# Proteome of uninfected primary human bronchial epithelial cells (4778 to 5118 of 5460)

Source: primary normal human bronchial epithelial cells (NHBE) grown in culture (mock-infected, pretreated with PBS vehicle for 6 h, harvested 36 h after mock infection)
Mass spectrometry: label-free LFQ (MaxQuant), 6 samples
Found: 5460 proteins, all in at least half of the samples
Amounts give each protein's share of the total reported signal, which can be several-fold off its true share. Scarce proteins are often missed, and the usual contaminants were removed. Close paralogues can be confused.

4778. Beta-catenin-interacting protein 1 (CTNNBIP1); 3.1 ppm
4779. Nuclear factor of activated T-cells 5 (NFAT5); 3.1 ppm
4780. Nucleoporin NUP42 (NUP42); 3.1 ppm
4781. Cytohesin-1 (CYTH1); 3.1 ppm, found in 4 of 6
4782. Protein SREK1IP1 (SREK1IP1); 3.1 ppm
4783. Transcription factor MafF (MAFF); 3.1 ppm, found in 5 of 6
4784. Ras-related protein Rab-4B (RAB4B); 3.1 ppm, found in 5 of 6
4785. Vesicle-trafficking protein SEC22a (SEC22A); 3.1 ppm
4786. Up-regulator of cell proliferation (URGCP); 3.1 ppm
4787. Cyclin-dependent kinase inhibitor 1 (CDKN1A); 3.1 ppm
4788. Serine/threonine-protein phosphatase 2A 56 kDa regulatory subunit gamma isoform (PPP2R5C); 3.1 ppm
4789. Gamma-tubulin complex component 6 (TUBGCP6); 3.1 ppm
4790. Signal peptidase complex catalytic subunit SEC11C (SEC11C); 3.1 ppm
4791. Saccharopine dehydrogenase-like oxidoreductase (SCCPDH); 3.1 ppm
4792. Death-inducer obliterator 1 (DIDO1); 3.1 ppm
4793. Interstitial collagenase (MMP1); 3.1 ppm, found in 5 of 6
4794. A-kinase anchor protein 8-like (AKAP8L); 3.1 ppm
4795. Biorientation of chromosomes in cell division protein 1-like 1 (BOD1L1); 3.1 ppm, found in 5 of 6
4796. Peptide-N(4)-(N-acetyl-beta-glucosaminyl)asparagine amidase (NGLY1); 3 ppm, found in 5 of 6
4797. Atlastin-1 (ATL1); 3 ppm
4798. Phosphatidylinositol 4-phosphate 5-kinase type-1 alpha (PIP5K1A); 3 ppm
4799. Dihydroorotate dehydrogenase (quinone), mitochondrial (DHODH); 3 ppm
4800. Golgi phosphoprotein 3-like (GOLPH3L); 3 ppm, found in 5 of 6
4801. Girdin (CCDC88A); 3 ppm
4802. Vacuolar protein sorting-associated protein 37B (VPS37B); 3 ppm
4803. Glutamyl-tRNA(Gln) amidotransferase subunit B, mitochondrial (GATB); 3 ppm
4804. ATPase family gene 2 protein homolog B (AFG2B); 3 ppm
4805. TGF-beta receptor type-1 (TGFBR1); 3 ppm, found in 5 of 6
4806. NAD-dependent protein deacylase sirtuin-6 (SIRT6); 3 ppm
4807. Poly(ADP-ribose) glycohydrolase (PARG); 3 ppm
4808. BLOC-1-related complex subunit 8 (BORCS8); 3 ppm
4809. Retinol dehydrogenase 10 (RDH10); 3 ppm
4810. Selenoprotein M (SELENOM); 3 ppm
4811. Serologically defined colon cancer antigen 8 (SDCCAG8); 3 ppm
4812. Sorting nexin-8 (SNX8); 3 ppm
4813. Trafficking protein particle complex subunit 10 (TRAPPC10); 3 ppm, found in 5 of 6
4814. NAD-dependent protein deacetylase sirtuin-3, mitochondrial (SIRT3); 3 ppm
4815. Ras-responsive element-binding protein 1 (RREB1); 3 ppm
4816. E3 ubiquitin-protein ligase Hakai (CBLL1); 3 ppm
4817. Alpha-N-acetylglucosaminidase (NAGLU); 3 ppm
4818. DCC-interacting protein 13-beta (APPL2); 3 ppm
4819. Ubiquitin thioesterase OTUB2 (OTUB2); 3 ppm
4820. Pituitary homeobox 1 (PITX1/PITX2/PITX3); 3 ppm, found in 5 of 6
4821. Phosphatidylinositol 4,5-bisphosphate 3-kinase catalytic subunit alpha isoform (PIK3CA); 3 ppm
4822. Protein NDRG4 (NDRG4); 3 ppm, found in 5 of 6
4823. DGAT1/2-independent enzyme synthesizing storage lipids (TMEM68); 3 ppm, found in 5 of 6
4824. UPF0488 protein C8orf33 (C8orf33); 3 ppm, found in 4 of 6
4825. Solute carrier family 2, facilitated glucose transporter member 8 (SLC2A8); 3 ppm
4826. ADAMTS-like protein 4 (ADAMTSL4); 3 ppm
4827. Cell death regulator Aven (AVEN); 2.9 ppm, found in 5 of 6
4828. Phospholipid-transporting ATPase IH (ATP11A); 2.9 ppm, found in 5 of 6
4829. Ubiquitin carboxyl-terminal hydrolase 40 (USP40); 2.9 ppm, found in 5 of 6
4830. F-box/WD repeat-containing protein 9 (FBXW9); 2.9 ppm
4831. Zinc finger protein 281 (ZNF281); 2.9 ppm
4832. Inositol-3-phosphate synthase 1 (ISYNA1); 2.9 ppm, found in 5 of 6
4833. Serine dehydratase-like (SDSL); 2.9 ppm, found in 5 of 6
4834. von Willebrand factor A domain-containing protein 1 (VWA1); 2.9 ppm, found in 5 of 6
4835. Serine protease 23 (PRSS23); 2.9 ppm
4836. Mitochondrial import inner membrane translocase subunit Tim8 A (TIMM8A); 2.9 ppm
4837. Protein GPR108 (GPR108); 2.9 ppm
4838. Metal cation symporter ZIP14 (SLC39A14); 2.9 ppm
4839. Zinc finger protein 384 (ZNF384); 2.9 ppm
4840. Volume-regulated anion channel subunit LRRC8E (LRRC8E); 2.9 ppm
4841. Probable RNA polymerase II nuclear localization protein SLC7A6OS (SLC7A6OS); 2.9 ppm
4842. AN1-type zinc finger protein 1 (ZFAND1); 2.9 ppm, found in 5 of 6
4843. Nuclear cap-binding protein subunit 2 (NCBP2); 2.9 ppm
4844. Vacuolar fusion protein MON1 homolog B (MON1B); 2.9 ppm
4845. Sulfhydryl oxidase 2 (QSOX2); 2.9 ppm
4846. Tartrate-resistant acid phosphatase type 5 (ACP5); 2.9 ppm, found in 3 of 6
4847. Serine/threonine-protein kinase PRP4 homolog (PRP4K); 2.9 ppm, found in 5 of 6
4848. Ubiquitin thioesterase OTU1 (YOD1); 2.9 ppm, found in 4 of 6
4849. Lysine-specific demethylase 5C (KDM5C/KDM5D); 2.9 ppm
4850. Transcription factor ETV6 (ETV6); 2.9 ppm
4851. Leucine repeat adapter protein 25 (FAM89B); 2.9 ppm, found in 5 of 6
4852. Phosphatidylinositol 4,5-bisphosphate 3-kinase catalytic subunit beta isoform (PIK3CB); 2.9 ppm
4853. Dimethyladenosine transferase (DIMT1); 2.9 ppm
4854. Heme A synthase COX15 (COX15); 2.9 ppm
4855. Probable ATP-dependent RNA helicase DHX37 (DHX37); 2.9 ppm
4856. G-protein coupled receptor-associated protein LMBRD2 (LMBRD2); 2.9 ppm
4857. Nucleoside diphosphate kinase 6 (NME6); 2.9 ppm, found in 5 of 6
4858. FAD-dependent oxidoreductase domain-containing protein 1 (FOXRED1); 2.8 ppm
4859. Ashwin (C2orf49); 2.8 ppm
4860. Tumor suppressor candidate gene 1 protein (TUSC1); 2.8 ppm
4861. Valine--tRNA ligase, mitochondrial (VARS2); 2.8 ppm
4862. GDP-Man:Man(3)GlcNAc(2)-PP-Dol alpha-1,2-mannosyltransferase (ALG11); 2.8 ppm
4863. Serine/threonine-protein phosphatase 2A 56 kDa regulatory subunit beta isoform (PPP2R5B); 2.8 ppm
4864. All-trans-retinol dehydrogenase [NAD(+)] ADH7 (ADH7); 2.8 ppm, found in 5 of 6
4865. Muscleblind-like protein 2 (MBNL2); 2.8 ppm
4866. Transmembrane protein 154 (TMEM154); 2.8 ppm
4867. Aprataxin (APTX); 2.8 ppm, found in 5 of 6
4868. Uridine diphosphate glucose pyrophosphatase NUDT14 (NUDT14); 2.8 ppm
4869. Cleavage and polyadenylation specificity factor subunit 4 (CPSF4); 2.8 ppm
4870. Solute carrier family 15 member 4 (SLC15A4); 2.8 ppm, found in 4 of 6
4871. 17-beta-hydroxysteroid dehydrogenase type 2 (HSD17B2); 2.8 ppm, found in 4 of 6
4872. Casein kinase I isoform gamma-2 (CSNK1G2); 2.8 ppm, found in 5 of 6
4873. Sorting nexin-14 (SNX14); 2.8 ppm
4874. Breast cancer type 2 susceptibility protein (BRCA2); 2.8 ppm, found in 5 of 6
4875. CREB-regulated transcription coactivator 2 (CRTC2); 2.7 ppm, found in 5 of 6
4876. AKT-interacting protein (AKTIP); 2.7 ppm
4877. Oxidized purine nucleoside triphosphate hydrolase (NUDT1); 2.7 ppm, found in 5 of 6
4878. Receptor-interacting serine/threonine-protein kinase 2 (RIPK2); 2.7 ppm, found in 5 of 6
4879. Protein sprouty homolog 4 (SPRY4); 2.7 ppm
4880. Large ribosomal subunit protein uL18m (MRPL18); 2.7 ppm, found in 5 of 6
4881. Negative elongation factor C/D (NELFCD); 2.7 ppm, found in 5 of 6
4882. AP-4 complex subunit mu-1 (AP4M1); 2.7 ppm
4883. Proteasome assembly chaperone 4 (PSMG4); 2.7 ppm, found in 5 of 6
4884. Serine/threonine-protein kinase B-raf (BRAF); 2.7 ppm
4885. Leukocyte receptor cluster member 9 (LENG9); 2.7 ppm
4886. Actin filament-associated protein 1-like 1 (AFAP1L1); 2.7 ppm, found in 5 of 6
4887. Mitochondrial outer membrane protein SLC25A46 (SLC25A46); 2.7 ppm
4888. N-acetylglucosamine-6-phosphate deacetylase (AMDHD2); 2.7 ppm
4889. Arginase-2, mitochondrial (ARG2); 2.7 ppm
4890. Mitogen-activated protein kinase kinase kinase kinase 3 (MAP4K3); 2.7 ppm
4891. Melanoma-associated antigen D1 (MAGED1); 2.7 ppm, found in 5 of 6
4892. Leucine-zipper-like transcriptional regulator 1 (LZTR1); 2.7 ppm
4893. Tetratricopeptide repeat protein 17 (TTC17); 2.7 ppm
4894. E3 ubiquitin-protein ligase RING2 (RNF2); 2.7 ppm
4895. Arylamine N-acetyltransferase 1 (NAT1); 2.7 ppm
4896. DnaJ homolog subfamily C member 16 (DNAJC16); 2.7 ppm, found in 5 of 6
4897. Prolyl endopeptidase-like (PREPL); 2.7 ppm, found in 5 of 6
4898. Torsin-3A (TOR3A); 2.7 ppm
4899. Cyclic AMP-responsive element-binding protein 1 (CREB1); 2.7 ppm
4900. Glutathione peroxidase 2 (GPX2); 2.7 ppm, found in 5 of 6
4901. Ankyrin repeat domain-containing protein 50 (ANKRD50); 2.7 ppm, found in 5 of 6
4902. Metaxin-3 (MTX3); 2.7 ppm
4903. Glucocorticoid receptor (NR3C1); 2.7 ppm
4904. SWI/SNF-related matrix-associated actin-dependent regulator of chromatin subfamily A containing DEAD/H box 1 (SMARCAD1); 2.7 ppm, found in 5 of 6
4905. Battenin (CLN3); 2.7 ppm
4906. Protein spire homolog 1 (SPIRE1); 2.7 ppm
4907. Zinc finger protein 787 (ZNF787); 2.7 ppm
4908. Pre-mRNA-processing factor 17 (CDC40); 2.7 ppm
4909. Smad nuclear-interacting protein 1 (SNIP1); 2.6 ppm, found in 5 of 6
4910. Small integral membrane protein 13 (SMIM13); 2.6 ppm
4911. Fas apoptotic inhibitory molecule 1 (FAIM); 2.6 ppm
4912. Proprotein convertase subtilisin/kexin type 9 (PCSK9); 2.6 ppm
4913. RING finger protein 11 (RNF11); 2.6 ppm
4914. Mitogen-activated protein kinase 8 (MAPK8); 2.6 ppm
4915. Multiple myeloma tumor-associated protein 2 (MMTAG2); 2.6 ppm
4916. Protein HGH1 homolog (HGH1); 2.6 ppm, found in 4 of 6
4917. Suppressor of tumorigenicity 7 protein (ST7); 2.6 ppm
4918. KRR1 small subunit processome component homolog (KRR1); 2.6 ppm, found in 4 of 6
4919. NHL repeat-containing protein 3 (NHLRC3); 2.6 ppm
4920. Uracil-DNA glycosylase (UNG); 2.6 ppm
4921. Gem-associated protein 2 (GEMIN2); 2.6 ppm
4922. Phosphorylase b kinase regulatory subunit alpha, liver isoform (PHKA2); 2.6 ppm
4923. DCN1-like protein 3 (DCUN1D3); 2.6 ppm
4924. Caspase recruitment domain-containing protein 18 (CARD18); 2.6 ppm, found in 4 of 6
4925. Guided entry of tail-anchored proteins factor CAMLG (CAMLG); 2.6 ppm
4926. RNA/RNP complex-1-interacting phosphatase (DUSP11); 2.6 ppm
4927. Elongin-A (ELOA); 2.6 ppm
4928. Ubiquitin carboxyl-terminal hydrolase 22 (USP22); 2.6 ppm, found in 5 of 6
4929. Tyrosine-protein kinase SYK (SYK); 2.6 ppm
4930. ETS-related transcription factor Elf-1 (ELF1); 2.6 ppm
4931. MHC class I polypeptide-related sequence A (MICA); 2.6 ppm, found in 5 of 6
4932. Tubulin-specific chaperone cofactor E-like protein (TBCEL); 2.6 ppm
4933. ADP-ribosylation factor-binding protein GGA2 (GGA2); 2.6 ppm
4934. Keratinocyte differentiation factor 1 (KDF1); 2.6 ppm
4935. EF-hand calcium-binding domain-containing protein 14 (EFCAB14); 2.6 ppm
4936. Transcription initiation factor IIB (GTF2B); 2.6 ppm
4937. Syntaxin-binding protein 4 (STXBP4); 2.6 ppm, found in 4 of 6
4938. Integrator complex assembly factor WDR73 (WDR73); 2.6 ppm
4939. Very low-density lipoprotein receptor (VLDLR); 2.6 ppm
4940. TBC1 domain family member 13 (TBC1D13); 2.5 ppm, found in 5 of 6
4941. E3 ubiquitin-protein transferase RMND5A (RMND5A); 2.5 ppm, found in 5 of 6
4942. 28S rRNA (uridine-N(3))-methyltransferase (SPOUT1); 2.5 ppm, found in 5 of 6
4943. Probable proline--tRNA ligase, mitochondrial (PARS2); 2.5 ppm, found in 5 of 6
4944. Protein DENND6A (DENND6A); 2.5 ppm
4945. Dystrobrevin alpha (DTNA); 2.5 ppm, found in 5 of 6
4946. Mediator of RNA polymerase II transcription subunit 9 (MED9); 2.5 ppm
4947. Kelch-like protein 11 (KLHL11); 2.5 ppm
4948. Cullin-7 (CUL7); 2.5 ppm
4949. Ras-related protein Rap-1A (RAP1A); 2.5 ppm
4950. Neurotrimin (NTM); 2.5 ppm
4951. Short-chain dehydrogenase/reductase 3 (DHRS3); 2.5 ppm
4952. Dol-P-Man:Man(5)GlcNAc(2)-PP-Dol alpha-1,3-mannosyltransferase (ALG3); 2.5 ppm
4953. Dermatan-sulfate epimerase (DSE); 2.5 ppm
4954. Serine/threonine-protein phosphatase PP1-gamma catalytic subunit (PPP1CC); 2.5 ppm
4955. Adenylyltransferase and sulfurtransferase MOCS3 (MOCS3); 2.5 ppm, found in 5 of 6
4956. Nucleolar pre-ribosomal-associated protein 1 (URB1); 2.5 ppm
4957. Rab proteins geranylgeranyltransferase component A 1 (CHM); 2.5 ppm
4958. Leucine-rich repeat protein SHOC-2 (SHOC2); 2.5 ppm
4959. Atrophin-1 (ATN1); 2.5 ppm
4960. Suppressor of SWI4 1 homolog (PPAN); 2.5 ppm, found in 5 of 6
4961. Baculoviral IAP repeat-containing protein 2 (BIRC2); 2.5 ppm, found in 5 of 6
4962. Interferon regulatory factor 2-binding protein 1 (IRF2BP1); 2.5 ppm
4963. Phosphorylase b kinase gamma catalytic chain, liver/testis isoform (PHKG2); 2.5 ppm
4964. Multiple PDZ domain protein (MPDZ); 2.5 ppm
4965. Mediator of RNA polymerase II transcription subunit 12 (MED12); 2.5 ppm
4966. Ubiquitin carboxyl-terminal hydrolase CYLD (CYLD); 2.5 ppm
4967. DNA-directed RNA polymerase III subunit RPC5 (POLR3E); 2.5 ppm, found in 5 of 6
4968. Mediator of RNA polymerase II transcription subunit 23 (MED23); 2.5 ppm
4969. PDZK1-interacting protein 1 (PDZK1IP1); 2.5 ppm, found in 5 of 6
4970. WD repeat and FYVE domain-containing protein 2 (WDFY2); 2.5 ppm
4971. Neutral amino acid transporter 9 (SLC38A9); 2.5 ppm
4972. Prenylcysteine oxidase 1-like (PCYOX1L); 2.5 ppm
4973. Cathepsin S (CTSS); 2.5 ppm, found in 5 of 6
4974. Probable arginine--tRNA ligase, mitochondrial (RARS2); 2.5 ppm
4975. Cystatin-M (CST6); 2.5 ppm
4976. Metal transporter CNNM4 (CNNM4); 2.5 ppm
4977. Peroxisomal targeting signal 1 receptor (PEX5); 2.5 ppm, found in 5 of 6
4978. Serine-protein kinase ATM (ATM); 2.4 ppm
4979. Proteasome subunit beta type-9 (PSMB9); 2.4 ppm
4980. General transcription factor 3C polypeptide 4 (GTF3C4); 2.4 ppm
4981. Trafficking protein particle complex subunit 2-like protein (TRAPPC2L); 2.4 ppm, found in 4 of 6
4982. ATP-dependent RNA helicase DDX3Y (DDX3Y); 2.4 ppm, found in 4 of 6
4983. TBC1 domain family member 8B (TBC1D8B); 2.4 ppm
4984. Testis-specific Y-encoded-like protein 1 (TSPYL1); 2.4 ppm, found in 5 of 6
4985. POU domain, class 2, transcription factor 1 (POU2F1); 2.4 ppm
4986. Ubiquitin domain-containing protein UBFD1 (UBFD1); 2.4 ppm
4987. FAD-linked sulfhydryl oxidase ALR (GFER); 2.4 ppm, found in 5 of 6
4988. Proline dehydrogenase 1, mitochondrial (PRODH); 2.4 ppm, found in 5 of 6
4989. Cyclin-dependent kinase 7 (CDK7); 2.4 ppm
4990. Vacuolar ATPase assembly integral membrane protein VMA21 (VMA21); 2.4 ppm
4991. Phosphorylase b kinase regulatory subunit alpha, skeletal muscle isoform (PHKA1); 2.4 ppm
4992. Dehydrogenase/reductase SDR family member 6 (BDH2); 2.4 ppm
4993. Cell surface hyaluronidase CEMIP2 (CEMIP2); 2.4 ppm
4994. Solute carrier family 12 member 9 (SLC12A9); 2.4 ppm
4995. Phosphatidylinositol-3,5-bisphosphate 3-phosphatase MTMR2 (MTMR2); 2.4 ppm
4996. E3 ubiquitin-protein ligase SH3RF1 (SH3RF1); 2.4 ppm
4997. Guanine nucleotide exchange protein SMCR8 (SMCR8); 2.4 ppm
4998. Apoptotic protease-activating factor 1 (APAF1); 2.4 ppm
4999. Alpha-N-acetylgalactosaminide alpha-2,6-sialyltransferase 2 (ST6GALNAC2); 2.4 ppm
5000. Uroporphyrinogen-III synthase (Mgu); 2.4 ppm
5001. tRNA (uracil-5-)-methyltransferase homolog A (TRMT2A); 2.4 ppm
5002. Lysine-rich nucleolar protein 1 (KNOP1); 2.4 ppm
5003. Tight junction protein ZO-3 (TJP3); 2.4 ppm, found in 5 of 6
5004. Cdc42 effector protein 5 (CDC42EP5); 2.4 ppm
5005. Surfeit locus protein 1 (SURF1); 2.4 ppm
5006. Protein N-terminal glutamine amidohydrolase (NTAQ1); 2.4 ppm
5007. Protein phosphatase Slingshot homolog 2 (SSH2); 2.4 ppm
5008. Transcription factor Gibbin (AHDC1); 2.4 ppm
5009. E3 ubiquitin-protein ligase synoviolin (SYVN1); 2.4 ppm
5010. Sulfotransferase 1A4 (SULT1A4/SULT1A3); 2.4 ppm
5011. Pogo transposable element with ZNF domain (POGZ); 2.4 ppm
5012. Calcium/calmodulin-dependent protein kinase type 1D (CAMK1D); 2.4 ppm
5013. Cytoplasmic phosphatidylinositol transfer protein 1 (PITPNC1); 2.3 ppm
5014. HEAT repeat-containing protein 5A (HEATR5A); 2.3 ppm
5015. Protein CREG1 (CREG1); 2.3 ppm, found in 4 of 6
5016. Solute carrier family 2, facilitated glucose transporter member 6 (SLC2A6); 2.3 ppm, found in 4 of 6
5017. Mortality factor 4-like protein 1 (MORF4L1); 2.3 ppm, found in 4 of 6
5018. Target of EGR1 protein 1 (TOE1); 2.3 ppm
5019. Cilia- and flagella-associated protein 36 (CFAP36); 2.3 ppm
5020. Cadherin EGF LAG seven-pass G-type receptor 2 (CELSR2); 2.3 ppm
5021. AP-5 complex subunit sigma-1 (AP5S1); 2.3 ppm
5022. DnaJ homolog subfamily B member 9 (DNAJB9); 2.3 ppm
5023. Coiled-coil domain-containing protein 91 (CCDC91); 2.3 ppm, found in 5 of 6
5024. Cyclin-dependent kinase 13 (CDK13); 2.3 ppm
5025. Pre-mRNA-splicing factor CWC22 homolog (CWC22); 2.3 ppm
5026. STE20-related kinase adapter protein alpha (STRADA); 2.3 ppm
5027. SWI/SNF-related matrix-associated actin-dependent regulator of chromatin subfamily A member 2 (SMARCA2); 2.3 ppm, found in 5 of 6
5028. Kin of IRRE-like protein 1 (KIRREL1); 2.3 ppm
5029. Cyclin-dependent kinase 16 (CDK16); 2.3 ppm
5030. SH3 domain-binding protein 2 (SH3BP2); 2.3 ppm
5031. Two pore channel protein 1 (TPCN1); 2.3 ppm
5032. Coiled-coil domain-containing protein 97 (CCDC97); 2.3 ppm
5033. Cap-specific mRNA (nucleoside-2'-O-)-methyltransferase 1 (CMTR1); 2.3 ppm
5034. Charged multivesicular body protein 6 (CHMP6); 2.3 ppm, found in 5 of 6
5035. CCR4-NOT transcription complex subunit 4 (CNOT4); 2.3 ppm, found in 3 of 6
5036. Carboxypeptidase M (CPM); 2.3 ppm, found in 5 of 6
5037. Transmembrane protein 161A (TMEM161A); 2.3 ppm
5038. D-beta-hydroxybutyrate dehydrogenase, mitochondrial (BDH1); 2.3 ppm, found in 5 of 6
5039. Cystathionine gamma-lyase (CTH); 2.3 ppm, found in 3 of 6
5040. Contactin-1 (CNTN1); 2.3 ppm, found in 4 of 6
5041. Zinc transporter ZIP6 (SLC39A6); 2.2 ppm
5042. Thymidine kinase 2, mitochondrial (TK2); 2.2 ppm
5043. Krueppel-like factor 16 (KLF16); 2.2 ppm
5044. Vacuolar-sorting protein SNF8 (SNF8); 2.2 ppm
5045. NADH dehydrogenase [ubiquinone] 1 beta subcomplex subunit 1 (NDUFB1); 2.2 ppm, found in 5 of 6
5046. Cytochrome b5 reductase 4 (CYB5R4); 2.2 ppm
5047. Serine/threonine-protein kinase RIO2 (RIOK2); 2.2 ppm, found in 5 of 6
5048. NEDD8 ultimate buster 1 (NUB1); 2.2 ppm
5049. Cytochrome c oxidase subunit 7A2, mitochondrial (COX7A2); 2.2 ppm
5050. MLX-interacting protein (MLXIP); 2.2 ppm, found in 5 of 6
5051. DNA (cytosine-5)-methyltransferase 1 (DNMT1); 2.2 ppm
5052. SURP and G-patch domain-containing protein 1 (SUGP1); 2.2 ppm
5053. Leucine zipper putative tumor suppressor 2 (LZTS2); 2.2 ppm
5054. Exophilin-5 (EXPH5); 2.2 ppm
5055. Peptidyl-prolyl cis-trans isomerase G (PPIG); 2.2 ppm, found in 4 of 6
5056. DnaJ homolog subfamily B member 4 (DNAJB4); 2.2 ppm, found in 4 of 6
5057. Regulator of G-protein signaling 20 (RGS20); 2.2 ppm, found in 5 of 6
5058. Ganglioside-induced differentiation-associated protein 1 (GDAP1); 2.2 ppm
5059. Ribonuclease P protein subunit p20 (POP7); 2.2 ppm, found in 5 of 6
5060. Ubiquinol-cytochrome c reductase complex assembly factor 1 (UQCC1); 2.2 ppm
5061. CDK2-associated and cullin domain-containing protein 1 (CACUL1); 2.2 ppm
5062. Methanethiol oxidase (SELENBP1); 2.2 ppm
5063. Formin-binding protein 1 (FNBP1); 2.2 ppm
5064. Cbp/p300-interacting transactivator 4 (CITED4); 2.2 ppm
5065. Calcium/calmodulin-dependent protein kinase kinase 2 (CAMKK2); 2.2 ppm
5066. Exportin-6 (XPO6); 2.2 ppm
5067. SH2 domain-containing adapter protein B (SHB); 2.2 ppm
5068. 7-methylguanosine phosphate-specific 5'-nucleotidase (NT5C3B); 2.2 ppm, found in 5 of 6
5069. E3 ubiquitin-protein ligase RNF170 (RNF170); 2.1 ppm
5070. Methyltransferase HEMK2 (HEMK2); 2.1 ppm
5071. Replication factor C subunit 3 (RFC3); 2.1 ppm
5072. Microtubule-associated tumor suppressor 1 (MTUS1); 2.1 ppm, found in 5 of 6
5073. Golgi pH regulator A (GPR89A/GPR89B); 2.1 ppm, found in 5 of 6
5074. Nicotinamide N-methyltransferase (NNMT); 2.1 ppm
5075. Integral membrane protein GPR180 (GPR180); 2.1 ppm
5076. Ankyrin repeat and SOCS box protein 6 (ASB6); 2.1 ppm, found in 5 of 6
5077. TraB domain-containing protein (TRABD); 2.1 ppm, found in 3 of 6
5078. G1/S-specific cyclin-D1 (CCND1); 2.1 ppm
5079. Distal membrane-arm assembly complex protein 2 (DMAC2); 2.1 ppm, found in 5 of 6
5080. Ephrin type-B receptor 3 (EPHB3); 2.1 ppm, found in 5 of 6
5081. Platelet endothelial aggregation receptor 1 (PEAR1); 2.1 ppm
5082. WD repeat-containing protein 54 (WDR54); 2.1 ppm
5083. Pre-mRNA-splicing regulator WTAP (WTAP); 2.1 ppm, found in 5 of 6
5084. Probable helicase with zinc finger domain (HELZ); 2.1 ppm
5085. Methionine--tRNA ligase, mitochondrial (MARS2); 2.1 ppm, found in 5 of 6
5086. Protein DOP1B (DOP1B); 2.1 ppm
5087. Vacuolar protein sorting-associated protein 8 homolog (VPS8); 2.1 ppm, found in 5 of 6
5088. Protein zyg-11 homolog B (ZYG11B); 2.1 ppm
5089. Pleckstrin homology-like domain family B member 3 (PHLDB3); 2.1 ppm
5090. Receptor-type tyrosine-protein phosphatase alpha (PTPRA); 2.1 ppm
5091. DNA-directed RNA polymerase I subunit RPA49 (POLR1E); 2.1 ppm
5092. U3 small nucleolar RNA-associated protein 25 homolog (UTP25); 2.1 ppm
5093. Ran guanine nucleotide release factor (RANGRF); 2.1 ppm
5094. EKC/KEOPS complex subunit TPRKB (TPRKB); 2.1 ppm
5095. CXXC-type zinc finger protein 1 (CXXC1); 2.1 ppm, found in 5 of 6
5096. DNA-directed RNA polymerase I subunit RPA2 (POLR1B); 2.1 ppm, found in 5 of 6
5097. C-Jun-amino-terminal kinase-interacting protein 3 (MAPK8IP3); 2.1 ppm, found in 5 of 6
5098. Prolyl 3-hydroxylase OGFOD1 (OGFOD1); 2.1 ppm, found in 5 of 6
5099. Nestin (NES); 2.1 ppm, found in 5 of 6
5100. Class E basic helix-loop-helix protein 40 (BHLHE40/BHLHE41); 2.1 ppm
5101. Calcium uniporter regulatory subunit MCUb, mitochondrial (MCUB); 2 ppm
5102. GTPase Era, mitochondrial (ERAL1); 2 ppm
5103. Proteasome assembly chaperone 1 (PSMG1); 2 ppm
5104. Glioma pathogenesis-related protein 1 (GLIPR1); 2 ppm, found in 5 of 6
5105. Fasciculation and elongation protein zeta-2 (FEZ2); 2 ppm
5106. Protein FRG1 (FRG1); 2 ppm, found in 5 of 6
5107. Proteasome assembly chaperone 3 (PSMG3); 2 ppm, found in 4 of 6
5108. Dual specificity tyrosine-phosphorylation-regulated kinase 1A (DYRK1A); 2 ppm, found in 3 of 6
5109. N-acetyllactosaminide beta-1,3-N-acetylglucosaminyltransferase 3 (B3GNT3); 2 ppm
5110. Prostatic acid phosphatase (ACP3); 2 ppm
5111. DNA excision repair protein ERCC-1 (ERCC1); 2 ppm
5112. Transcription factor Dp-1 (TFDP1); 2 ppm
5113. Short-chain specific acyl-CoA dehydrogenase, mitochondrial (ACADS); 2 ppm
5114. Phospholipid-transporting ATPase IC (ATP8B1); 2 ppm
5115. mRNA-decapping enzyme 1B (DCP1B); 2 ppm, found in 5 of 6
5116. Sushi repeat-containing protein SRPX2 (SRPX2); 2 ppm, found in 3 of 6
5117. Protein cordon-bleu (COBL); 2 ppm, found in 4 of 6
5118. Interferon-induced protein with tetratricopeptide repeats 3 (IFIT3); 2 ppm, found in 5 of 6